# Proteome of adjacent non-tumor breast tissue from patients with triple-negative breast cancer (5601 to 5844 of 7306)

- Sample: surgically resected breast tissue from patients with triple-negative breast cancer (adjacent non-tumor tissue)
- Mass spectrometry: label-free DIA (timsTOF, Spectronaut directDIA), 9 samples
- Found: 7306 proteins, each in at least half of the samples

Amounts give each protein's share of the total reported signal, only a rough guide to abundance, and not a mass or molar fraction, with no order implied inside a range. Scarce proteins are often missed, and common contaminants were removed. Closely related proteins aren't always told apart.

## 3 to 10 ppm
symbol,description
A0A5C2GBF1,IGL c41_light_IGLV3-9_IGLJ3
A0A5C2GEC2,IGH + IGL c397_heavy_IGHV4-34_IGHD3-10_IGHJ6
A0A5C2GU59,IG c1054_light_IGKV1-27_IGKJ1
A0A7S5C1A5,IGH c2211_heavy_IGHV3-49_IGHD1-1_IGHJ1
A0A7S5EXS2,IGH c2088_heavy_IGHV3-7_IGHD3-3_IGHJ4
A0ABB0MV19,Small ribosomal subunit protein bS6m
AAAS,Aladin
ACBD5,Acyl-CoA-binding domain-containing protein 5
ACSF3,"Malonate--CoA ligase ACSF3, mitochondrial"
ACTB,Actin beta
AFAP1L2,Actin filament-associated protein 1-like 2
AGPAT5,1-acyl-sn-glycerol-3-phosphate acyltransferase epsilon
AHR,Aryl hydrocarbon receptor
ALDH3A1,"Aldehyde dehydrogenase, dimeric NADP-preferring"
ALG12,"Dol-P-Man:Man(7)GlcNAc(2)-PP-Dol alpha-1,6-mannosyltransferase"
ANKRD17,Ankyrin repeat domain-containing protein 17
ANO1,Anoctamin-1
APOBEC3F,DNA dC->dU-editing enzyme APOBEC-3F
APOBR,Apolipoprotein B receptor
APOC4,Apolipoprotein C-IV
ARHGAP26,Rho GTPase-activating protein 26
ARHGEF5,Rho guanine nucleotide exchange factor 5
ARID1B,AT-rich interactive domain-containing protein 1B
ARIH2,E3 ubiquitin-protein ligase ARIH2
ARRB2,Beta-arrestin-2
ATG101,Autophagy-related protein 101
ATG16L1,Autophagy-related protein 16-1
ATG2B,Autophagy-related protein 2 homolog B
ATP7A,Copper-transporting ATPase 1
B3KWB5,"cDNA FLJ42722 fis, clone BRAMY4000277, highly similar to Alpha-1B-glycoprotein"
B4DFH3,inorganic diphosphatase
BCAS3,BCAS3 microtubule associated cell migration factor
BCL7C,B-cell CLL/lymphoma 7 protein family member C
BCLAF1,Bcl-2-associated transcription factor 1
BMPER,BMP-binding endothelial regulator protein
BSDC1,BSD domain-containing protein 1
C2orf76,UPF0538 protein C2orf76
CAMLG,Guided entry of tail-anchored proteins factor CAMLG
CAPN6,Calpain-6
CCDC127,Coiled-coil domain-containing protein 127
CCDC43,Coiled-coil domain-containing protein 43
CDC42BPG,Serine/threonine-protein kinase MRCK gamma
CDC42EP1,Cdc42 effector protein 1
CEP250,Centrosome-associated protein CEP250
CEP43,Centrosomal protein 43
CFAP20,Cilia- and flagella-associated protein 20
CHMP7,Charged multivesicular body protein 7
CLDN8,Claudin-8
CNNM3,Metal transporter CNNM3
CNTN4,Contactin-4
CTDP1,RNA polymerase II subunit A C-terminal domain phosphatase
CTDSPL,CTD small phosphatase-like protein
CTNNBIP1,Beta-catenin-interacting protein 1
CXXC1,CXXC-type zinc finger protein 1
DHRS13,Dehydrogenase/reductase SDR family member 13
DHRS2,"Dehydrogenase/reductase SDR family member 2, mitochondrial"
DNAJC1,DnaJ homolog subfamily C member 1
DNAJC2,DnaJ homolog subfamily C member 2
DOCK8,Dedicator of cytokinesis protein 8
DPAGT1,UDP-N-acetylglucosamine--dolichyl-phosphate N-acetylglucosaminephosphotransferase
DUSP22,Dual specificity protein phosphatase 22
EBNA1BP2,Probable rRNA-processing protein EBP2
EDC3,Enhancer of mRNA-decapping protein 3
EFL1,Elongation factor-like GTPase 1
EIF4G3,Eukaryotic translation initiation factor 4 gamma 3
ENGASE,Cytosolic endo-beta-N-acetylglucosaminidase
EPCAM,Epithelial cell adhesion molecule
EPS8L1,Epidermal growth factor receptor kinase substrate 8-like protein 1
ERGIC2,Endoplasmic reticulum-Golgi intermediate compartment protein 2
F8A1,40-kDa huntingtin-associated protein
FAM177A1,Protein FAM177A1
FASTKD2,"FAST kinase domain-containing protein 2, mitochondrial"
FBXW9,F-box/WD repeat-containing protein 9
FES,Tyrosine-protein kinase Fes/Fps
FHIP1B,FHF complex subunit HOOK-interacting protein 1B
FILIP1L,Filamin A-interacting protein 1-like
FNDC1,Fibronectin type III domain-containing protein 1
FOXRED1,FAD-dependent oxidoreductase domain-containing protein 1
GABPA,GA-binding protein alpha chain
GADD45GIP1,Large ribosomal subunit protein mL64
GALNT3,Polypeptide N-acetylgalactosaminyltransferase 3
GATAD2B,Transcriptional repressor p66-beta
GLMP,Glycosylated lysosomal membrane protein
GOLIM4,Golgi integral membrane protein 4
GP6,Platelet glycoprotein VI
GTF2B,Transcription initiation factor IIB
GTF3C5,General transcription factor 3C polypeptide 5
GTPBP10,GTP-binding protein 10
HAX1,HCLS1-associated protein X-1
HEATR3,HEAT repeat-containing protein 3
HEATR5B,HEAT repeat-containing protein 5B
HMGN5,High mobility group nucleosome-binding domain-containing protein 5
IDNK,Probable gluconokinase
IFRD2,Interferon-related developmental regulator 2
IFT20,Intraflagellar transport protein 20 homolog
IGFBP3,Insulin-like growth factor-binding protein 3
IGFBP6,Insulin-like growth factor-binding protein 6
INHBC,Inhibin beta C chain
INPP4A,Inositol polyphosphate-4-phosphatase type I A
INTS12,Integrator complex subunit 12
IRAK4,Interleukin-1 receptor-associated kinase 4
ITGAL,Integrin alpha-L
KIAA2013,Uncharacterized protein KIAA2013
KIF3A,Kinesin-like protein KIF3A
KRR1,KRR1 small subunit processome component homolog
L3MBTL3,Lethal(3)malignant brain tumor-like protein 3
LAD1,Ladinin-1
LPIN2,Phosphatidate phosphatase LPIN2
LPXN,Leupaxin
LRIG1,Leucine-rich repeats and immunoglobulin-like domains protein 1
LRRC32,Transforming growth factor beta activator LRRC32
LSAMP,Limbic system-associated membrane protein
LYRM7,Complex III assembly factor LYRM7
LZTR1,Leucine-zipper-like transcriptional regulator 1
MAFG,Transcription factor MafG
MANSC1,MANSC domain-containing protein 1
MAPDA,N6-Methyl-AMP deaminase
MAPKAPK2,MAP kinase-activated protein kinase 2
MB,Myoglobin
MBD2,Methyl-CpG-binding domain protein 2
MCM4,DNA replication licensing factor MCM4
MEAK7,MTOR-associated protein MEAK7
METTL16,RNA N(6)-adenosine-methyltransferase METTL16
MFN1,Mitofusin-1
MIF4GD,MIF4G domain-containing protein
MKRN2,E3 ubiquitin-protein ligase makorin-2
MLYCD,"Malonyl-CoA decarboxylase, mitochondrial"
MPEG1,Macrophage-expressed gene 1 protein
MRPL1,Large ribosomal subunit protein uL1m
MRPL10,Large ribosomal subunit protein uL10m
MRPL48,Large ribosomal subunit protein mL48
MRPL9,Large ribosomal subunit protein bL9m
MRPS17,Small ribosomal subunit protein uS17m
MSRB3,Peptide-methionine (R)-S-oxide reductase
MTR,Methionine synthase
MUC6,Mucin-6
MYEF2,Myelin expression factor 2
NCAM2,Neural cell adhesion molecule 2
NELFE,Negative elongation factor E
NFATC2,"Nuclear factor of activated T-cells, cytoplasmic 2"
NMD3,60S ribosomal export protein NMD3
NSMAF,Protein FAN
NTAN1,Protein N-terminal asparagine amidohydrolase
OCRL,Inositol polyphosphate 5-phosphatase OCRL
OXA1L,Mitochondrial inner membrane protein OXA1L
PANK2,"Pantothenate kinase 2, mitochondrial"
PAPLN,Papilin
PAPOLA,Poly(A) polymerase alpha
PARN,Poly(A)-specific ribonuclease PARN
PBRM1,Protein polybromo-1
PCDH18,Protocadherin-18
PDPK1,3-phosphoinositide-dependent protein kinase 1
PEX5,Peroxisomal targeting signal 1 receptor
PGPEP1,Pyroglutamyl-peptidase 1
PHF10,PHD finger protein 10
PHF14,PHD finger protein 14
PHKB,Phosphorylase b kinase regulatory subunit beta
PI15,Peptidase inhibitor 15
PIK3CA,"Phosphatidylinositol 4,5-bisphosphate 3-kinase catalytic subunit alpha isoform"
PIK3CD,"Phosphatidylinositol 4,5-bisphosphate 3-kinase catalytic subunit delta isoform"
PLEKHM2,Pleckstrin homology domain-containing family M member 2
PLXDC1,Plexin domain-containing protein 1
POLD1,DNA polymerase delta catalytic subunit
POLD2,DNA polymerase delta subunit 2
POLDIP3,Polymerase delta-interacting protein 3
PON3,Serum paraoxonase/lactonase 3
PPP1R1B,Protein phosphatase 1 regulatory subunit 1B
PRKCA,Protein kinase C alpha
PRKCI,Protein kinase C iota type
PTPN9,Tyrosine-protein phosphatase non-receptor type 9
PTRH1,Peptidyl-tRNA hydrolase
PUM1,Pumilio homolog 1
Q59ET7,thioredoxin-disulfide reductase
Q59FQ8,Protein spinster homolog 1
Q59FZ8,LIM and SH3 domain protein 1
RAB43,Ras-related protein Rab-43
RANBP9,Ran-binding protein 9
RARS2,"Probable arginine--tRNA ligase, mitochondrial"
RASA4,Ras GTPase-activating protein 4
RCL1,RNA 3'-terminal phosphate cyclase-like protein
REPS2,RalBP1-associated Eps domain-containing protein 2
RGS19,Regulator of G-protein signaling 19
RING1,E3 ubiquitin-protein ligase RING1
RINT1,RAD50-interacting protein 1
ROR2,Tyrosine-protein kinase transmembrane receptor ROR2
RPF2,Ribosome production factor 2 homolog
RUFY2,RUN and FYVE domain-containing protein 2
SAAL1,Protein SAAL1
SAP30BP,SAP30-binding protein
SBF1,Myotubularin-related protein 5
SCYL3,Protein-associating with the carboxyl-terminal domain of ezrin
SEPSECS,O-phosphoseryl-tRNA(Sec) selenium transferase
SEPTIN3,Neuronal-specific septin-3
SESTD1,SEC14 domain and spectrin repeat-containing protein 1
SETD1A,Histone-lysine N-methyltransferase SETD1A
SFXN4,Sideroflexin-4
SH3BP4,SH3 domain-binding protein 4
SIRT5,"NAD-dependent protein deacylase sirtuin-5, mitochondrial"
SLC25A23,Mitochondrial adenyl nucleotide antiporter SLC25A23
SLC25A35,Solute carrier family 25 member 35
SLC25A52/SLC25A51,Mitochondrial nicotinamide adenine dinucleotide transporter SLC25A52
SLC35B1,Solute carrier family 35 member B1
SLC9A6,Sodium/hydrogen exchanger 6
SMARCC1,SMARCC1 protein
SMCHD1,Structural maintenance of chromosomes flexible hinge domain-containing protein 1
SMPD1,Sphingomyelin phosphodiesterase
SNX14,Sorting nexin-14
STRBP,Spermatid perinuclear RNA-binding protein
STX17,Syntaxin-17
STX1B,Syntaxin-1B
SUMF1,Formylglycine-generating enzyme
SUPT6H,Transcription elongation factor SPT6
SYDE1,Rho GTPase-activating protein SYDE1
SYNRG,Synergin gamma
TAF9,Transcription initiation factor TFIID subunit 9
TCP11L1,T-complex protein 11-like protein 1
TEP1,Telomerase protein component 1
THBS4,Thrombospondin-4
TIMM10B,Mitochondrial import inner membrane translocase subunit Tim10 B
TMA7,Translation machinery-associated protein 7
TMEM165,Putative divalent cation/proton antiporter TMEM165
TOMM5,Mitochondrial import receptor subunit TOM5 homolog
TOR4A,Torsin-4A
TRIM32,E3 ubiquitin-protein ligase TRIM32
TRIM5,Tripartite motif-containing protein 5
TRPM4,Transient receptor potential cation channel subfamily M member 4
TSKU,Tsukushi
TSPAN8,Tetraspanin-8
TXNDC15,Thioredoxin domain-containing protein 15
UBAC2,Ubiquitin-associated domain-containing protein 2
UBAP2,Ubiquitin-associated protein 2
UNC13B,Protein unc-13 homolog B
UPF3B,Regulator of nonsense transcripts 3B
UTP20,Small subunit processome component 20 homolog
UTP4,U3 small nucleolar RNA-associated protein 4 homolog
VPS13A,Intermembrane lipid transfer protein VPS13A
VPS37B,Vacuolar protein sorting-associated protein 37B
VPS41,Vacuolar protein sorting-associated protein 41 homolog
XPNPEP3,Xaa-Pro aminopeptidase 3
YLPM1,YLP motif-containing protein 1
ZC3H7B,Zinc finger CCCH domain-containing protein 7B
ZC3HAV1L,Zinc finger CCCH-type antiviral protein 1-like
ZCCHC8,Zinc finger CCHC domain-containing protein 8
ZFHX1B,Zinc finger E-box-binding homeobox 2